# Rattus norvegicus Atp8a1 Phospholipid-transporting ATPase [F1LUT4]

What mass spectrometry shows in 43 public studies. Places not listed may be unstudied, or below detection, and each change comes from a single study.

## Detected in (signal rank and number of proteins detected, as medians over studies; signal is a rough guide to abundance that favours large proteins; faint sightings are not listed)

- neurointermediate lobe of pituitary; rank 210 of 7400 (2 studies, 150 to 260)
- medial amygdala; rank 240 of 4500 (1 study)
- nucleus accumbens; rank 460 of 5900 (2 studies, 420 to 500)
- cerebellum molecular layer; rank 520 of 5100 (1 study)
- medial prefrontal cortex; rank 520 of 4500 (1 study)
- hippocampus; rank 550 of 4600 (8 studies, middle half 340 to 780)
- frontal cortex; rank 850 of 5800 (2 studies, 640 to 1100)
- neocortex; rank 650 of 3300 (1 study)
- brain; rank 760 of 3300 (5 studies, 430 to 1400)
- spinal cord; rank 1300 of 6700 (2 studies, 1200 to 1300)
- cerebellar white matter; rank 1100 of 4900 (1 study)
- cultured neuronal cells; rank 1300 of 6300 (1 study)
- blood; rank 630 of 1400 (1 study)
- spinal dorsal horn; rank 850 of 1700 (1 study)
- cortical neurons; rank 1400 of 3300 (2 studies, 1300 to 1500)
- lung; rank 2400 of 7600 (2 studies, 2200 to 2700)
- cerebral cortex; rank 1800 of 3900 (1 study)
- left atrium; rank 2400 of 5600 (1 study)
- right atrium; rank 2500 of 5700 (1 study)
- INS-1E cells; rank 3500 of 10000 (1 study)
- primitive heart tube; rank 3000 of 7100 (1 study)
- oligodendrocyte precursor cells; rank 2200 of 3400 (1 study)
- heart; rank 3400 of 6700 (1 study)
- left ventricle; rank 3600 of 5400 (1 study)
- glomerulus; rank 4000 of 6200 (1 study)
- kidney tubules; rank 4000 of 5900 (1 study)

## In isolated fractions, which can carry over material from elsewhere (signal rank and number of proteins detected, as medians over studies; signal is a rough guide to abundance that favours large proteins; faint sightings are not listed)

- brain, synaptic vesicles; rank 76 of 2300 (2 studies, 62 to 89)
- frontal cortex, synaptosomes; rank 440 of 6700 (1 study)
- hippocampus, synaptosomes; rank 300 of 2100 (1 study)
- striatum, membranes; rank 350 of 2400 (1 study)
- hippocampus, synaptoneurosomes; rank 460 of 3800 (1 study)
- INS-1E cells, nucleus; rank 1800 of 9300 (1 study)
- INS-1E cells, membranes; rank 1900 of 9300 (1 study)

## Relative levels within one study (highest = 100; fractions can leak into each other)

- left atrium 100, right atrium 72, left ventricle 32, right ventricle 18
- angiotumoroids 100, tumor cell spheroids 47
- fractions of INS-1E cells: nucleus 100, membranes 75, whole 32, cytoplasm 6

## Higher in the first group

- angiotumoroids of primary rat breast tumor cells co-cultured with adipose-derived microvascular fragments in low-attachment culture vs spheroids of primary rat breast tumor cells grown in low-attachment culture | angiotumoroid (tumor cells plus microvascular fragments) vs tumor cell spheroid | 1.9-fold (n=4)
- angiotumoroids of primary rat breast tumor cells co-cultured with adipose-derived microvascular fragments in low-attachment culture vs spheroids of rat adipose-derived microvascular fragments grown in low-attachment culture | angiotumoroid (tumor cells plus microvascular fragments) vs microvascular fragment spheroid | quantified only in Angiotumoroid (n=4)
- primary cells from DMBA-induced mammary tumours of female Wistar rats, expanded in culture | 3D spheroid culture vs 2D monolayer culture | 1.9-fold (n=5)

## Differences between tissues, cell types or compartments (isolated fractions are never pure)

- Rattus norvegicus brain | synaptic vesicle fraction vs synaptosome fraction | 15-fold higher (n=3)
- Rattus norvegicus | brain vs liver | quantified only in brain (n=3)
- Rattus norvegicus INS-1E cells | cytoplasm vs total lysate | 7.7-fold lower (n=3)
- Rattus norvegicus INS-1E cells | membrane fraction vs total lysate | 1.8-fold higher (n=3)
- Rattus norvegicus INS-1E cells | nucleus vs total lysate | 2.9-fold higher (n=3)
- heart tissue of rats | left atrium vs left ventricle | 2.9-fold higher (n=3)
- heart tissue of rats | right atrium vs right ventricle | 4-fold higher (n=3)